# Endonuclease III-like protein 1 (NTHL1) in Homo sapiens

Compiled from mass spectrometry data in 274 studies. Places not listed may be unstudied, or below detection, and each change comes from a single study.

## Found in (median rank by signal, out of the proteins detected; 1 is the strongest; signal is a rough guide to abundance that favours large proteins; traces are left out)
- NCI-H660 cells: no. 2200 of 9500 (1 study)
- SCC13 cells: no. 1500 of 4400 (1 study)
- HMy2.C1R cells: no. 2000 of 7700 (1 study)
- AMO-1 cells: no. 1800 of 5300 (1 study)
- kidney organoids: no. 1700 of 4200 (1 study)
- B-ALL cells: no. 1200 of 1800 (1 study)
- KM12 cells: no. 2500 of 6700 (1 study)
- SK-MEL-28 cells: no. 3200 of 11000 (1 study)
- mobilized peripheral blood CD34+ cells: no. 2800 of 8300 (1 study)
- Flp-In 293 cells: no. 2700 of 7700 (1 study)
- leukemic stem/progenitor cells: no. 2800 of 7800 (1 study)
- OV231 cells: no. 2700 of 7200 (1 study)
- HEK293 Flp-In cells: no. 2900 of 8400 (1 study)
- BE(2)-C cells: no. 2800 of 7400 (1 study)
- T-REx-293 cells: no. 3200 of 8900 (1 study)
- HEK293T cells (Homo sapiens with Severe acute respiratory syndrome coronavirus 2): no. 2500 of 5200 (1 study)
- neural progenitor cells: no. 2900 of 6700 (2 studies, 2700 to 3000)
- iPSC-derived dopaminergic neurons: no. 3300 of 8800 (1 study)
- PSN1 cells: no. 3400 of 8900 (1 study)
- telencephalic organoids: no. 2800 of 5900 (1 study)
- AML blasts: no. 2800 of 5800 (2 studies, 2300 to 3300)
- Merkel cell carcinoma xenograft tumor (Homo sapiens with Mus musculus): no. 3900 of 11000 (1 study)
- trophectoderm-like cells: no. 3500 of 8600 (1 study)
- RPMI-8226 cells: no. 3100 of 6200 (2 studies, 2700 to 3400)
- induced pluripotent stem cells: no. 3500 of 7800 (10 studies, middle half 2800 to 4000)
- ChiPS4 cells: no. 2500 of 3900 (1 study)
- embryonic stem cells: no. 3600 of 8100 (4 studies, 2900 to 4600)
- MCF-7 cells: no. 3500 of 7400 (9 studies, middle half 3000 to 4100)
- SK-N-BE(2) cells: no. 3300 of 6600 (2 studies, 2800 to 3800)
- LS180 cells: no. 4200 of 11000 (1 study)
- HEK293T cells: no. 3500 of 7100 (18 studies, middle half 2900 to 4100)
- CD4+ T cells: no. 3600 of 7700 (1 study)
- T-ALL cells: no. 3600 of 7500 (1 study)
- KYSE-270 cells: no. 3800 of 8300 (1 study)
- neurons: no. 3200 of 5800 (1 study)
- iPSC-derived cardiomyocytes: no. 3900 of 8600 (2 studies, 3900 to 4000)
- cultured cancer cells: no. 3900 of 8300 (1 study)
- Ewing sarcoma xenograft tumors (Homo sapiens with Mus musculus): no. 3200 of 5600 (1 study)
- NALM-6 cells: no. 3900 of 8100 (1 study)
- double-positive cells: no. 3300 of 5800 (1 study)
- embryoid bodies: no. 4200 of 9500 (1 study)
- SK-N-BE(2) cells (Homo sapiens with Human alphaherpesvirus 3): no. 3200 of 5600 (1 study)
- HEK293 cells: no. 3700 of 7100 (24 studies, middle half 2800 to 4000)
- LNCaP cells: no. 3500 of 6600 (3 studies, 2700 to 4300)
- lung adenocarcinoma cells: no. 3700 of 7100 (2 studies, 2000 to 5400)
- skin tumor: no. 3600 of 6500 (1 study)
- medulloblastoma tumor: no. 4000 of 8300 (1 study)
- MFM223 and MDA-MB-231 cells: no. 3700 of 6900 (1 study)
- HUVEC: no. 3500 of 6000 (1 study)
- 22Rv1 cells: no. 3500 of 6000 (5 studies, 2600 to 3800)
- HaCaT cells (Homo sapiens with Human alphaherpesvirus 1): no. 3700 of 6600 (1 study)
- acute myeloid leukemia cells: no. 3000 of 4300 (1 study)
- H441 cells: no. 4000 of 7700 (2 studies, 3900 to 4100)
- OV81.2 cells: no. 3900 of 7200 (1 study)
- MM.1S cells: no. 3800 of 6800 (5 studies, 1800 to 4600)
- HepG2 cells: no. 4200 of 8200 (8 studies, middle half 4000 to 4400)
- pluripotent stem cells: no. 3500 of 5600 (1 study)
- A375 cells: no. 3900 of 7000 (4 studies, 3500 to 5400)
- HAP1 cells: no. 3900 of 7100 (10 studies, middle half 3800 to 4200)
- AML cells: no. 3400 of 5400 (2 studies, 3000 to 3800)
- OVCAR-3 cells: no. 4400 of 8700 (2 studies, 2500 to 6200)
- A549 cells: no. 4000 of 7300 (9 studies, middle half 3900 to 4500)
- HT-29 cells: no. 4300 of 8300 (4 studies, 3800 to 5100)
- RKO cells: no. 4000 of 7300 (1 study)
- SCaBER cells: no. 3500 of 5400 (1 study)
- TEX cells: no. 3900 of 6800 (1 study)
- NCI-H929 cells: no. 4400 of 8500 (1 study)
- OVCAR-8 cells: no. 3800 of 6300 (2 studies, 3700 to 3900)
- medulloblastoma: no. 4200 of 7700 (2 studies, 4000 to 4400)
- SH-SY5Y cells: no. 4600 of 9000 (4 studies, 3700 to 6500)
- peripheral blood leukemia cells: no. 3600 of 5800 (1 study)
- iPSC-derived endothelial cells: no. 4000 of 6700 (1 study)
- TT cells: no. 4300 of 8100 (1 study)
- COR-L24 cells: no. 4400 of 8500 (1 study)
- VL-17A cells: no. 3800 of 6100 (1 study)
- QBI-293 cells: no. 4000 of 7000 (1 study)
- NCI-H2030 cells: no. 3800 of 6200 (1 study)
- PEO1 cells: no. 3800 of 6300 (1 study)
- Jurkat cells: no. 4100 of 7100 (10 studies, middle half 3700 to 4200)
- OPM-2 cells: no. 4400 of 8100 (1 study)
- prostate cancer cells: no. 4800 of 9600 (1 study)
- foreskin fibroblasts: no. 4700 of 9000 (1 study)
- colon cancer cells: no. 3900 of 6100 (1 study)
- GP2d cells: no. 4100 of 6700 (1 study)
- iPSC-derived midbrain progenitor cells: no. 4100 of 6700 (1 study)
- cervical squamous cell carcinoma cells: no. 4000 of 6300 (1 study)
- HT-1080 cells: no. 4700 of 8500 (2 studies, 4600 to 4800)
- Ramos cells: no. 4100 of 6600 (1 study)
- KCNR cells: no. 4700 of 8700 (1 study)
- SUM159PT cells: no. 4200 of 6800 (2 studies, 3400 to 5000)
- cultured breast cell line: no. 4300 of 6900 (1 study)
- EBC-1 cells: no. 4300 of 7100 (1 study)
- bone marrow plasma cells: no. 4000 of 5900 (1 study)
- cerebral organoids: no. 4100 of 6100 (2 studies, 3000 to 5100)
- breast: no. 4000 of 5900 (1 study)
- cancer cell lines: no. 4500 of 7300 (1 study)
- pancreas: no. 4100 of 6200 (1 study)
- HaCaT cells: no. 4700 of 8100 (2 studies, 3600 to 5800)
- A2780 cells: no. 4500 of 7300 (1 study)
- KM12C cells: no. 4400 of 6800 (1 study)
- CD34+ hematopoietic stem/progenitor cells: no. 4400 of 7000 (1 study)
- K029A cells: no. 4200 of 6300 (1 study)
- K562 cells: no. 4800 of 7900 (6 studies, 4000 to 5300)
- T47D cells: no. 4100 of 5900 (1 study)
- H460 cells: no. 4300 of 6500 (1 study)
- SW1463 cells: no. 5000 of 8600 (1 study)
- KBM-7 cells: no. 4700 of 7500 (1 study)
- SU.86.86 cells: no. 4800 of 7900 (1 study)
- SW620 cells: no. 4600 of 7200 (2 studies, 4300 to 4900)
- iPSC-derived neurons: no. 4700 of 7600 (2 studies, 4300 to 5200)
- peripheral blood mononuclear cells: no. 4300 of 6300 (1 study)
- MelJuSo cells: no. 4500 of 6700 (1 study)
- patient-derived tumoroids: no. 4400 of 6600 (1 study)
- 1321N1 cells: no. 5700 of 11000 (1 study)
- HCT116 cells: no. 4700 of 7200 (11 studies, middle half 3700 to 5000)
- exocrine pancreas: no. 4500 of 6700 (1 study)
- SK-MEL-147 cells: no. 4900 of 8000 (1 study)
- pancreatic neuroendocrine neoplasm: no. 4600 of 7000 (1 study)
- LP-1 cells: no. 5000 of 8100 (1 study)
- pancreatic islets: no. 4600 of 6900 (1 study)
- D283 Med cells: no. 5500 of 9600 (1 study)
- iPSC-derived cardiac cells: no. 4600 of 6800 (1 study)
- 293T cells (Homo sapiens with Severe acute respiratory syndrome coronavirus 2): no. 4900 of 7600 (1 study)
- colon organoids: no. 4900 of 7500 (1 study)
- KM12SM cells: no. 4600 of 6700 (1 study)
- 293T cells: no. 4900 of 7600 (1 study)
- lymphoma cell lines: no. 5400 of 9100 (1 study)
- U2OS cells: no. 5300 of 8700 (3 studies, 2900 to 5900)
- SW480 cells: no. 5100 of 7900 (1 study)
- articular chondrocytes: no. 4900 of 7200 (1 study)
- lung: no. 5700 of 9800 (2 studies, 5000 to 6300)
- SEM cells: no. 5200 of 8100 (1 study)
- U937 cells: no. 4900 of 7300 (1 study)
- MD55A3 cells: no. 5100 of 7700 (1 study)
- HMC3 cells: no. 5200 of 8100 (2 studies, 5000 to 5400)
- MIA PaCa-2 cells: no. 5500 of 8600 (1 study)
- iPSC-derived neural cells: no. 5400 of 8300 (1 study)
- PC-3 cells: no. 5200 of 7700 (2 studies, 4500 to 6000)
- PANC-1 cells: no. 5500 of 8200 (2 studies, 5500 to 5600)
- Mast97 cells: no. 5700 of 8700 (1 study)
- NCI-H1975 cells: no. 5500 of 7900 (1 study)
- ovarian tumor: no. 5900 of 8900 (1 study)
- MDA-MB-468 cells: no. 5800 of 8800 (2 studies, 4300 to 7300)
- JJN-3 cells: no. 5700 of 8400 (1 study)
- colorectal tumor: no. 6300 of 10000 (1 study)
- DLD-1 cells: no. 6000 of 8900 (3 studies, 3100 to 6300)
- Huh7 cells: no. 6800 of 10000 (2 studies)

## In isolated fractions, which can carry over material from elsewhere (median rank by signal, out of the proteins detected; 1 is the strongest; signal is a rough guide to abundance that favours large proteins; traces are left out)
- HEK293F cells, nucleus: no. 1300 of 5100 (1 study)

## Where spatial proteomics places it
- nucleus: U2OS cells, NCI-H1568 cells, NCI-H2009 cells, NCI-H727 cells, Flp-In 293 cells, HEK293 cells
- nucleus, including speckles: HCC827 cells, MCF7 cells

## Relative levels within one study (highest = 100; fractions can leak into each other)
- LCC2 cells 100, MCF7 cells 60, HCC70 cells 52, SK-BR-3 cells 46, down to HCC1187 cells 28
- HCC2157 cells 100, HCC1599 cells 74, MDA-MB-468 cells 70, MDA-MB-453 cells 70, down to MDA-MB-231 cells 31
- PEER cells 100, Jurkat cells 86, ALL-PO cells 84, NALL-1 cells 74, down to COG-LL-332h cells 28
- induced pluripotent stem cells 100, iPSC-derived endothelial cells 19, HUVEC 19
- NCI-H2030 cells 100, Jurkat cells 97, MCF7 cells 72, SK-MEL-147 cells 55, down to SK-MEL-2 cells 27
- fractions of neural stem cells: nucleus 100, whole 37, cytosol 13

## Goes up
- human 22Rv1 prostate cancer cells vs human RWPE-1 benign prostate epithelial cells; 22Rv1 prostate cancer cells vs benign RWPE-1 cells, both in MEM: 1.9x (n=3)
- human ASC/TERT1 adipose-derived mesenchymal stem cells carrying an empty vector; osteogenic induction for 14 days vs growth medium (day 0), mock control cells: 2.3x (n=3)
- human Calu-3 lung adenocarcinoma cells; alpha variant SARS-CoV-2 (3 days) vs not infected: 1.4x (n=3)
- human Calu-3 lung adenocarcinoma cells; ancestral SARS-CoV-2 (7 days) vs UV-inactivated ancestral virus: 1.4x (n=3)
- human Calu-3 lung adenocarcinoma cells; ancestral SARS-CoV-2 (7 days) vs not infected: 1.4x (n=3)
- human Calu-3 lung adenocarcinoma cells; alpha variant SARS-CoV-2 (7 days) vs not infected: 1.6x (n=3)
- laser-microdissected epithelial cells from human fallopian tube lesions and high-grade serous carcinoma; STIL vs FOXJ1-negative epithelium: 1.5x (n=8)
- crude chromatin fraction of human HEK293 cells; heat shock vs control: 4.1x (n=3)
- crude chromatin fraction of human HEK293 cells; heat shock followed by recovery vs control: 4x (n=3)
- human HFFF-TERT fibroblasts; MG132 (from 2 h after infection) vs no MG132, in vaccinia virus infection at 12 h: 1.6x (n=3)
- human IMR90 lung fibroblasts; replicative senescent vs proliferative cells: 1.6x (n=4)
- human IMR90 lung fibroblasts; 8 uM Bortezomib (4 h) vs untreated, proliferative cells: 1.6x (n=4)
- human induced pluripotent stem cells 201B7 vs human dermal fibroblasts HDF1388 in culture; iPSC 201B7 vs parental dermal fibroblasts: quantified only in iPSC (n=3)
- human LNCaP prostate cancer cells vs human RWPE-1 benign prostate epithelial cells; LNCaP prostate cancer cells vs benign RWPE-1 cells, both in MEM: 1.8x (n=3)
- human OCI-Ly18 diffuse large B cell lymphoma cells; DOT1L inhibitor plus EZH2 inhibitor vs DMSO: 1.7x (n=4)
- human SK-N-BE2 neuroblastoma cells expressing Cas9; MPP8 knockout vs non-targeting control: quantified only in MPP8 knockout (n=3)
- human pluripotent stem cells differentiating into cerebral organoids; 4 days vs 0 min of differentiation: 1.3x (n=4)
- chromatin fraction of human U2OS cells; H2O2 (60 min) vs untreated: 1.7x (n=4)

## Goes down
- human A1847 ovarian cancer cells; thalidomide-degrader-resistant vs parental: 1.8x (n=4)
- human A375 melanoma cells; riboflavin-deficient vs 1 µM riboflavin medium, 144 h: quantified only in riboflavin 144 h (n=5)
- human A375 melanoma cells; CR-1-31-B (10 nM, 36 h) vs DMSO: 2.2x (n=4)
- BRAF-inhibitor-resistant human A375R melanoma cells selected with PLX4032; CR-1-31-B (10 nM, 36 h) vs DMSO: 2x (n=4)
- human A549 lung adenocarcinoma cells; bleomycin (60 ug/mL, 72 h) vs DMSO control: 2.8x (n=5)
- primary B cells isolated from human peripheral blood and cultured; EBV infection (2 days) vs uninfected: 2.6x (n=3)
- primary B cells isolated from human peripheral blood and cultured; EBV infection (4 days) vs uninfected: 3.3x (n=3)
- primary B cells isolated from human peripheral blood and cultured; EBV infection (7 days) vs uninfected: 3.1x (n=3)
- primary B cells isolated from human peripheral blood and cultured; EBV infection (14 days) vs uninfected: 2.8x (n=3)
- primary B cells isolated from human peripheral blood and cultured; EBV infection (28 days) vs uninfected: 2.4x (n=3)
- human BT474 breast cancer cells; 20 µM E2 vs untreated: 9.1x (n=4)
- embryoid bodies differentiated from human HS980 embryonic stem cells vs human HS980 embryonic stem cells; embryoid body differentiation vs undifferentiated stem cells: 1.3x (n=3)
- human HAP1 cells; IFNα2a vs untreated, in USP18 knockout: quantified only in KO (n=3)
- human Hap1 cells; chloroquine vs untreated, both DDI2 knockout: 3.4x (n=2)
- human HEK293 Flp-In T-REx cells with tetracycline-induced KRAS-APEX2 fusion; KRAS G13D vs wild-type KRAS expression: 2x (n=3)
- human HEK293 cells; COX6B1 knockout vs wild type: 2x (n=3)
- human HEK293 cells; ATP5F1B knockout vs wild type: 2.9x (n=3)
- human HEK293T cells; chronic heat stress 39 °C for 4 days vs 37 °C, Hsp90α knockout: 2.3x (n=3)
- human HEK293T cells; chronic heat stress 39 °C for 4 days vs 37 °C, Hsp90β knockout: 1.9x (n=3)
- human HepG2 hepatoma cells; acetaminophen plus interleukin-6 vs interleukin-6 alone: 1.9x (n=3)
- human HepG2 hepatoma cells; acetaminophen vs DMSO vehicle: 1.9x (n=3)
- human HT-1080 fibrosarcoma cells; elesclomol with CuCl2 vs vehicle (DMSO): 1.8x (n=3)
- human HT-1080 fibrosarcoma cells; RSL3 vs vehicle (DMSO): 1.9x (n=3)
- human HT29 colorectal cancer cells; PHD2 and GSTP1 double knockout vs control: 1.9x (n=3)
- proliferative early-passage human IMR90 lung fibroblasts; serum starvation (0.01% FBS, 1 day) vs complete medium: 2.5x (n=3)
- proliferative early-passage human IMR90 lung fibroblasts; hydrogen peroxide (2 h, lysed 24 h later) vs untreated: quantified only in untreated (n=3)
- human hiPSC-derived Ngn2-induced neurons vs human hiPSCs; Ngn2-induced neurons (18 days) vs hiPSCs: 9.1x (n=2)
- human iPSC-derived cells carrying doxycycline-inducible NGN2, cultured feeder-free; day 7 of neuronal induction vs undifferentiated iPSCs: 3.2x (n=3)
- human iPSC-derived cells carrying doxycycline-inducible NGN2, cultured feeder-free; day 14 of neuronal induction vs undifferentiated iPSCs: 2.6x (n=3)
- human iPSC-derived endothelial cells vs human induced pluripotent stem cells; iPSC-derived endothelial cells (day 21) vs undifferentiated iPSCs: 5x (n=3)
- human induced pluripotent stem cells differentiated into keratinocytes in culture; day 17 of differentiation vs day 0: 2.8x (n=5)
- human KOLF2.1J iPSCs differentiated into neurons in culture; day 7 of neuronal differentiation vs undifferentiated iPSCs: 1.9x (n=5)
- human KOLF2.1J iPSCs differentiated into neurons in culture; day 10 of neuronal differentiation vs undifferentiated iPSCs: quantified only in day 0 (n=5)
- human NGN3-inducible iPSC-derived neurons (NGN3m line) differentiated in culture; day 1 vs day 0 of doxycycline-induced NGN3 differentiation: quantified only in Day 0 (n=3)
- human Ff-I01 iPSCs differentiated into hepatocyte-like cells in 2D culture; day 4 of differentiation vs day 0 iPSCs: 1.7x (n=2)
- human Ff-I01 iPSCs differentiated into hepatocyte-like cells in 2D culture; day 7 of differentiation vs day 0 iPSCs: 1.6x (n=3)
- human Ff-I01 iPSCs differentiated into hepatocyte-like cells in 2D culture; day 9 of differentiation vs day 0 iPSCs: 1.7x (n=3)
- human Ff-I01 iPSCs differentiated into hepatocyte-like cells in 2D culture; day 11 of differentiation vs day 0 iPSCs: 2x (n=3); this study has 3 more such comparisons
- chronically BRAF-inhibitor adapted human K029A melanoma cells; pitavastatin (24 h) vs DMSO, in LacZ-expressing cells: 1.4x (n=3)
- human K562 cells with SNORD91A gene inactivated; PMA vs untreated, in SNORD91A-inactivated cells: quantified only in SNORD91A KO untreated (n=4)
- human LNCaP cells; compound T (48 h) vs DMSO: 1.7x (n=3)
- human LUHMES cells differentiated towards neurons in culture; day 15 of differentiation vs day 0, wild type: 9.2x (n=3)
- human MCF-7 breast cancer cells; FGF2 (24 h) vs control: 2.1x (n=3)
- human MCF-7 breast cancer cells; FGF4 (24 h) vs control: 1.7x (n=3)
- human MCF-7 breast cancer cells; Melbourne Medium vs conventional DMEM, both in 2D culture: 1.9x (n=4)
- human NCI-H1944 lung adenocarcinoma cells; IFN-γ (48 h) vs no IFN-γ, both with PTP4A1 siRNA: 1.3x (n=3)
- human PANC-1 pancreatic cancer cells; RMC-7977 (168 h) vs DMSO: 2.1x (n=3)
- human pancreatic ductal adenocarcinoma cells; sotorasib (3 days) vs DMSO: 1.5x (n=3)
- human PaTu-8902 pancreatic cancer cells; 5 uM brequinar (7 days) vs DMSO: 2.3x (n=3)
- human PC3 cells; compound T (48 h) vs DMSO: 1.7x (n=3)
- human PC-3 prostate cancer cells; β-boswellic acid (50 µM, 48 h) vs untreated: 1.9x (n=3)
- human SK-MEL-2 melanoma cells; CDS2 knockout vs control sgRNA: 1.6x (n=4)
- human SU-DHL-6 diffuse large B cell lymphoma cells; EZH2 inhibitor vs DMSO: 1.9x (n=4)
- human SU-DHL-6 diffuse large B cell lymphoma cells; DOT1L inhibitor plus EZH2 inhibitor vs DMSO: 1.8x (n=4)
- human U1 promonocytic cells latently infected with HIV-1; prostratin vs untreated: 1.7x (n=3)
- human U1 promonocytic cells latently infected with HIV-1; DON plus prostratin vs untreated: 1.5x (n=3)
- human U251 glioblastoma cells under continuous temozolomide treatment; temozolomide for 3 days vs untreated: 1.9x (n=5)
- human U251 glioblastoma cells under continuous temozolomide treatment; temozolomide for 6 days vs untreated: 2.3x (n=5)
- human U251 glioblastoma cells under continuous temozolomide treatment; temozolomide for 21 days vs untreated: 1.9x (n=5)
- human U2OS cells; EL133 vs DMSO: 1.6x (n=4)
- human VCaP prostate cancer cells after 2 days in hormone-deprived medium; 1 nM R1881 for 14 h vs DMSO: 3.4x (n=3)
- human VCaP prostate cancer cells after 2 days in hormone-deprived medium; 1 nM R1881 for 28 h vs DMSO: 2.1x (n=3)

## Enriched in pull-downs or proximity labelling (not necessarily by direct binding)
- native mononucleosome chromatin immunoprecipitates from human HEK293T cells; VPS72 antibody IP vs GFP antibody IP: quantified only in VPS72 IP (n=2)
- RNA-binding protein pull-downs from human Jurkat T cells co-incubated with EVs from RBE cells; EV RNA-tagged pull-down vs control, 1 h co-incubation: 2.5x (n=3)
- nucleic acid affinity pull-downs from lysates of human THP-1 cells; double-stranded ISD vs single-stranded ISD DNA: quantified only in dsISD DNA (n=3)

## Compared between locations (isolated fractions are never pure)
- Homo sapiens CD4+ T cells; nucleus vs cytosol, resting cells: 6x higher (n=3)
- Homo sapiens HEK293F cells; nuclear fraction vs cytoplasmic fraction: 7x higher (n=4)
- Homo sapiens; HUVECs vs iPSCs: 4.6x lower (n=3)
- human neural stem cells; nucleus vs whole cell input: 2.7x higher (n=4)
- human neural stem cells; nucleus vs cytosol: 7.6x higher (n=4)
- Homo sapiens; hSYN1::dTomato+ neurons vs SOX2::EGFP+ progenitors at day 40: 1.3x lower (n=3)
- Homo sapiens; PC3 vs 22RV1 cells, both vehicle controls in full medium: 2.8x lower (n=2)

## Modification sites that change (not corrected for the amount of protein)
- S12 phosphorylation (P78549): human HCT116 cells; Salmonella infection (30 min) vs uninfected: 1.7x higher (n=3)
- S12 phosphorylation (P78549): human HCT116 cells; Salmonella infection for 2 h vs 30 min: 1.5x lower (n=3)
- S14 phosphorylation (P78549): human HCT116 cells; Salmonella infection (30 min) vs uninfected: 1.8x higher (n=3)
- S14 phosphorylation (P78549): human HCT116 cells; Salmonella infection for 2 h vs 30 min: 1.7x lower (n=3)
- S14 phosphorylation (P78549): human RPE-1 retinal pigment epithelial cells; DYRK1A(WT)-SFB overexpression vs parental: 2.1x lower (n=4)
- S14 phosphorylation (P78549): human RPE-1 retinal pigment epithelial cells; kinase-dead DYRK1A(K188R)-SFB vs wild-type DYRK1A-SFB overexpression: 1.4x higher (n=4)
- S63 phosphorylation (P78549): human BT-474 cells; 10% serum (10 min) vs untreated: 3.3x higher (n=4)
- S63 phosphorylation (P78549): human DLD-1 cells; 10% serum (10 min) vs untreated: 4x lower (n=4)
- S63 phosphorylation (P78549): human hepatocellular carcinoma cells, phosphopeptide-enriched; glucagon vs vehicle: quantified only in glucagon (n=4)